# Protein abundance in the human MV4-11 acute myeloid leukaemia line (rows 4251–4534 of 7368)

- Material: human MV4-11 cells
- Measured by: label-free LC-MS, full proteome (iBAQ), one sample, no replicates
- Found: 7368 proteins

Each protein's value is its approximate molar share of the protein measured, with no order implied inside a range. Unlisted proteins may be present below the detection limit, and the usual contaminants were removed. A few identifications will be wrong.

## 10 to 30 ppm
- ARHGAP35 Rho GTPase-activating protein 35
- BMS1 Ribosome biogenesis protein BMS1 homolog
- BOD1L1 Biorientation of chromosomes in cell division protein 1-like 1
- CDK13 Cyclin-dependent kinase 13
- CNPY3 Protein canopy homolog 3
- CTBS Di-N-acetylchitobiase
- CTDSPL2 CTD small phosphatase-like protein 2
- CYP51A1 Lanosterol 14-alpha demethylase
- DNASE2 Deoxyribonuclease-2-alpha
- ECSIT Evolutionarily conserved signaling intermediate in Toll pathway, mitochondrial
- EEF2K Eukaryotic elongation factor 2 kinase
- EP400 E1A-binding protein p400
- FLOT2 Flotillin-2
- FUCA2 Plasma alpha-L-fucosidase
- HAUS4 HAUS augmin-like complex subunit 4
- IDUA Alpha-L-iduronidase
- INTS1 Integrator complex subunit 1
- INTS15 Integrator complex subunit 15
- INTS4 Integrator complex subunit 4
- LCMT1 Leucine carboxyl methyltransferase 1
- LRCH3 DISP complex protein LRCH3
- MAP3K7 Mitogen-activated protein kinase kinase kinase 7
- MBD2 Methyl-CpG-binding domain protein 2
- MED14 Mediator of RNA polymerase II transcription subunit 14
- MGME1 Mitochondrial genome maintenance exonuclease 1
- MTG1 Mitochondrial ribosome-associated GTPase 1
- NAA30 N-alpha-acetyltransferase 30
- OGA Protein O-GlcNAcase
- POLR1F DNA-directed RNA polymerase I subunit RPA43
- PTRH1 Peptidyl-tRNA hydrolase
- QSOX2 Sulfhydryl oxidase 2
- RAB12 Ras-related protein Rab-12
- RNF213 E3 ubiquitin-protein ligase RNF213
- SDF2 Stromal cell-derived factor 2
- SLC15A4 Solute carrier family 15 member 4
- SPG7 Mitochondrial inner membrane m-AAA protease component paraplegin
- TADA1 Transcriptional adapter 1
- TAF2 Transcription initiation factor TFIID subunit 2
- TBC1D17 TBC1 domain family member 17
- TDRKH Tudor and KH domain-containing protein
- THOC7 THO complex subunit 7
- TJAP1 Tight junction-associated protein 1
- TMC6 Transmembrane channel-like protein 6
- TRRAP Transformation/transcription domain associated protein
- UNC5C Netrin receptor UNC5C
- UTP18 U3 small nucleolar RNA-associated protein 18 homolog
- UTP6 U3 small nucleolar RNA-associated protein 6 homolog
- ZGPAT Zinc finger CCCH-type with G patch domain-containing protein
- ZNRF2 E3 ubiquitin-protein ligase ZNRF2

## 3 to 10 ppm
- ACAD10 Acyl-CoA dehydrogenase family member 10
- ADARB1 Double-stranded RNA-specific editase 1
- AFF1 AF4/FMR2 family member 1
- AGMAT Guanidino acid hydrolase, mitochondrial
- AGPAT3 1-acyl-sn-glycerol-3-phosphate acyltransferase gamma
- AIDA Axin interactor, dorsalization-associated protein
- AKAP17A A-kinase anchor protein 17A
- AKR1C1 Aldo-keto reductase family 1 member C1
- AKT1S1 Proline-rich AKT1 substrate 1
- ALKBH4 Alpha-ketoglutarate-dependent dioxygenase alkB homolog 4
- ANKZF1 tRNA endonuclease ANKZF1
- ANLN Anillin
- ARHGAP30 Rho GTPase-activating protein 30
- ARID3B AT-rich interactive domain-containing protein 3B
- ARL1 ADP-ribosylation factor-like protein 1
- ARL3 ADP-ribosylation factor-like protein 3
- ARPP19 cAMP-regulated phosphoprotein 19
- ARRB2 Beta-arrestin-2
- ASL Argininosuccinate lyase
- ATAD2 ATPase family AAA domain-containing protein 2
- ATF2 Cyclic AMP-dependent transcription factor ATF-2
- ATG16L1 Autophagy-related protein 16-1
- ATG5 Autophagy protein 5
- ATP11A Phospholipid-transporting ATPase IH
- ATP23 Mitochondrial inner membrane protease ATP23 homolog
- ATPAF1 ATP synthase mitochondrial F1 complex assembly factor 1
- AURKB Aurora kinase B
- AVEN Cell death regulator Aven
- BAIAP2 BAR/IMD domain-containing adapter protein 2
- BNIP2 BCL2 interacting protein 2
- BOLA1 BolA-like protein 1
- BTBD2 BTB/POZ domain-containing protein 2
- CADM1 Cell adhesion molecule 1
- CASP6 Caspase-6
- CBLL1 E3 ubiquitin-protein ligase Hakai
- CBX8 Chromobox protein homolog 8
- CCDC117 Coiled-coil domain-containing protein 117
- CCDC137 Coiled-coil domain-containing protein 137
- CCDC91 Coiled-coil domain-containing protein 91
- CCM2 Cerebral cavernous malformations 2 protein
- CD320 CD320 antigen
- CDKAL1 Threonylcarbamoyladenosine tRNA methylthiotransferase
- CDKN2D Cyclin-dependent kinase 4 inhibitor D
- CEP131 Centrosomal protein of 131 kDa
- CEP250 Centrosome-associated protein CEP250
- CEP85 Centrosomal protein of 85 kDa
- CHML Rab proteins geranylgeranyltransferase component A 2
- CHST11 Carbohydrate sulfotransferase 11
- CIP2A Protein CIP2A
- CLIP2 CAP-Gly domain-containing linker protein 2
- CLN3 Battenin
- COQ5 2-methoxy-6-polyprenyl-1,4-benzoquinol methylase, mitochondrial
- COQ8B Atypical kinase COQ8B, mitochondrial
- COX18 Cytochrome c oxidase assembly protein COX18, mitochondrial
- CPNE2 Copine-2
- CPVL Probable serine carboxypeptidase CPVL
- CRIPT Cysteine-rich PDZ-binding protein
- CRTAP Cartilage-associated protein
- CYBRD1 Plasma membrane ascorbate-dependent reductase CYBRD1
- CYRIA CYFIP-related Rac1 interactor A
- DHX35 Probable ATP-dependent RNA helicase DHX35
- DNAJB6 DnaJ homolog subfamily B member 6
- DNTTIP1 Deoxynucleotidyltransferase terminal-interacting protein 1
- DPY19L3 Protein C-mannosyl-transferase DPY19L3
- DVL2 Segment polarity protein dishevelled homolog DVL-2
- DYM Dymeclin
- EED Polycomb protein EED
- EHMT1 Histone-lysine N-methyltransferase EHMT1
- EI24 Etoposide-induced protein 2.4 homolog
- ENDOG Endonuclease G, mitochondrial
- ENG Endoglin
- EP300 Histone acetyltransferase p300
- EPHX2 Bifunctional epoxide hydrolase 2
- ERC1 ELKS/Rab6-interacting/CAST family member 1
- ERCC5 DNA excision repair protein ERCC-5
- ERG28 Ergosterol biosynthetic protein 28 homolog
- EXOC6 Exocyst complex component 6
- EYA3 Protein phosphatase EYA3
- FER Tyrosine-protein kinase Fer
- FERMT2 Fermitin family homolog 2
- FLOT1 Flotillin-1
- FNBP4 Formin-binding protein 4
- FPGS Folylpolyglutamate synthase, mitochondrial
- FUT4 Alpha-(1,3)-fucosyltransferase 4
- GCAT 2-amino-3-ketobutyrate coenzyme A ligase, mitochondrial
- GEMIN8 Gem-associated protein 8
- GNPTG N-acetylglucosamine-1-phosphotransferase subunit gamma
- GSTCD Glutathione S-transferase C-terminal domain-containing protein
- GSTT2B/GSTT2 Glutathione S-transferase theta-2B
- GTF3C2 General transcription factor 3C polypeptide 2
- GTPBP3 5-taurinomethyluridine-[tRNA] synthase subunit GTPB3, mitochondrial
- GTPBP8 GTP-binding protein 8
- HDAC4 Histone deacetylase 4
- HEATR5B HEAT repeat-containing protein 5B
- HELZ Probable helicase with zinc finger domain
- HLCS Biotin--protein ligase
- ICAM3 Intercellular adhesion molecule 3
- INPP4A Inositol polyphosphate-4-phosphatase type I A
- INTS12 Integrator complex subunit 12
- INTS5 Integrator complex subunit 5
- INTS6 Integrator complex subunit 6
- IPO11 Importin-11
- IPO8 Importin-8
- IRAK1 Interleukin-1 receptor-associated kinase 1
- KCNN4 Intermediate conductance calcium-activated potassium channel protein 4
- KLHDC4 Kelch domain-containing protein 4
- LAMTOR4 Ragulator complex protein LAMTOR4
- LENG8 Leukocyte receptor cluster member 8
- LGALS12 Galectin-12
- LRBA Lipopolysaccharide-responsive and beige-like anchor protein
- MAD2L1BP MAD2L1-binding protein
- MADD MAP kinase-activating death domain protein
- MAN1B1 Endoplasmic reticulum mannosyl-oligosaccharide 1,2-alpha-mannosidase
- MAP2K5 Dual specificity mitogen-activated protein kinase kinase 5
- MARK3 MAP/microtubule affinity-regulating kinase 3
- MCUR1 Mitochondrial calcium uniporter regulator 1
- MED12 Mediator of RNA polymerase II transcription subunit 12
- METTL15 12S rRNA N(4)-cytidine methyltransferase METTL15
- MIA3 Transport and Golgi organization protein 1 homolog
- MICU1 Calcium uptake protein 1, mitochondrial
- MIDEAS Mitotic deacetylase-associated SANT domain protein
- MIER1 Mesoderm induction early response protein 1
- MORC3 MORC family CW-type zinc finger protein 3
- MPHOSPH6 M-phase phosphoprotein 6
- MROH1 Maestro heat-like repeat-containing protein family member 1
- MSL2 E3 ubiquitin-protein ligase MSL2
- MTHFSD Methenyltetrahydrofolate synthase domain-containing protein
- MTO1 5-taurinomethyluridine-[tRNA] synthase subunit MTO1, mitochondrial
- NCAPH2 Condensin-2 complex subunit H2
- NEDD4 E3 ubiquitin-protein ligase NEDD4
- NFRKB Nuclear factor related to kappa-B-binding protein
- NHLRC3 NHL repeat-containing protein 3
- NKIRAS2 NF-kappa-B inhibitor-interacting Ras-like protein 2
- NOL8 Nucleolar protein 8
- NOP14 Nucleolar protein 14
- NQO1 NAD(P)H dehydrogenase [quinone] 1
- NRGN Neurogranin
- NUDT4 Diphosphoinositol polyphosphate phosphohydrolase 2
- OCIAD2 OCIA domain-containing protein 2
- ORC4 Origin recognition complex subunit 4
- OSBPL1A Oxysterol-binding protein-related protein 1
- P2RY2 P2Y purinoceptor 2
- PARP2 Poly [ADP-ribose] polymerase 2
- PAXIP1 PAX-interacting protein 1
- PCTP Phosphatidylcholine transfer protein
- PFKFB2 6-phosphofructo-2-kinase/fructose-2,6-bisphosphatase 2
- PHKG2 Phosphorylase b kinase gamma catalytic chain, liver/testis isoform
- PIK3R2 Phosphatidylinositol 3-kinase regulatory subunit beta
- PLEKHO2 Pleckstrin homology domain-containing family O member 2
- PM20D2 Xaa-Arg dipeptidase
- PMF1 Polyamine-modulated factor 1
- POMK Protein O-mannose kinase
- PPP4R1 Serine/threonine-protein phosphatase 4 regulatory subunit 1
- PRNP Major prion protein
- PRORP Mitochondrial ribonuclease P catalytic subunit
- PRR12 Proline-rich protein 12
- PSMC3IP Homologous-pairing protein 2 homolog
- PUM3 Pumilio homolog 3
- RAB44 Ras-related protein Rab-44
- RABEPK Rab9 effector protein with kelch motifs
- RANBP6 Ran-binding protein 6
- REEP4 Receptor expression-enhancing protein 4
- RGS14 Regulator of G-protein signaling 14
- RNF115 E3 ubiquitin-protein ligase RNF115
- RRP15 RRP15-like protein
- RTN4IP1 NAD(P)H oxidoreductase RTN4IP1, mitochondrial
- RUNX1 Runt-related transcription factor 1
- RXRA/RXRG Retinoic acid receptor RXR-alpha
- SAMD1 Sterile alpha motif domain-containing protein 1
- SAMD9 Sterile alpha motif domain-containing protein 9
- SCARB2 Lysosome membrane protein 2
- SCML2 Sex comb on midleg-like protein 2
- SCRN2 Secernin-2
- SDSL Serine dehydratase-like
- SETD7 Histone-lysine N-methyltransferase SETD7
- SH3BP5L SH3 domain-binding protein 5-like
- SIK2 Serine/threonine-protein kinase SIK2
- SIKE1 Suppressor of IKBKE 1
- SLC27A2 Long-chain fatty acid transport protein 2
- SLC38A1 Sodium-coupled neutral amino acid symporter 1
- SLC38A10 Solute carrier family 38 member 10
- SMARCD1 SWI/SNF-related matrix-associated actin-dependent regulator of chromatin subfamily D member 1
- SMIM12 Small integral membrane protein 12
- SMPD1 Sphingomyelin phosphodiesterase
- SNX18 Sorting nexin-18
- SNX20 Sorting nexin-20
- SQLE Squalene monooxygenase
- SRGN Serglycin
- SS18 Protein SSXT
- STARD3 StAR-related lipid transfer protein 3
- STK11IP Serine/threonine-protein kinase 11-interacting protein
- STX18 Syntaxin-18
- STX3 Syntaxin-3
- SUPT20H Transcription factor SPT20 homolog
- SVIP Small VCP/p97-interacting protein
- SYNJ2BP Synaptojanin-2-binding protein
- TAB2 TGF-beta-activated kinase 1 and MAP3K7-binding protein 2
- TAOK1 Serine/threonine-protein kinase TAO1
- TARBP2 RISC-loading complex subunit TARBP2
- TAX1BP1 Tax1-binding protein 1
- TBC1D23 TBC1 domain family member 23
- TGFBRAP1 Transforming growth factor-beta receptor-associated protein 1
- TGM2 Protein-glutamine gamma-glutamyltransferase 2
- THNSL1 Threonine synthase-like 1
- TIMM10 Mitochondrial import inner membrane translocase subunit Tim10
- TIMM21 Mitochondrial import inner membrane translocase subunit Tim21
- TMED2 Transmembrane emp24 domain-containing protein 2
- TMEM222 Transmembrane protein 222
- TNFAIP2 Tumor necrosis factor alpha-induced protein 2
- TOMM20 Mitochondrial import receptor subunit TOM20 homolog
- TPX2 Targeting protein for Xklp2
- TRAF6 TNF receptor-associated factor 6
- TRIM21 E3 ubiquitin-protein ligase TRIM21
- TRMT10A tRNA methyltransferase 10 homolog A
- TSEN54 tRNA-splicing endonuclease subunit Sen54
- TTC27 Tetratricopeptide repeat protein 27
- TTF2 Transcription termination factor 2
- TYW1/TYW1B S-adenosyl-L-methionine-dependent tRNA 4-demethylwyosine synthase TYW1
- UBA7 Ubiquitin-like modifier-activating enzyme 7
- UBE4B Ubiquitin conjugation factor E4 B
- UFSP2 Ufm1-specific protease 2
- UNG Uracil-DNA glycosylase
- URB2 Unhealthy ribosome biogenesis protein 2 homolog
- UTP15 U3 small nucleolar RNA-associated protein 15 homolog
- VIRMA Protein virilizer homolog
- VPS50 Syndetin
- YPEL5 Protein yippee-like 5
- ZBTB12 Zinc finger and BTB domain-containing protein 12
- ZDHHC6 Palmitoyltransferase ZDHHC6
- ZMYM3 Zinc finger MYM-type protein 3
- ZNF148 Zinc finger protein 148
- ZNF217 Zinc finger protein 217
- ZNF592 Zinc finger protein 592
- ZNF830 Zinc finger protein 830
- ZYG11B Protein zyg-11 homolog B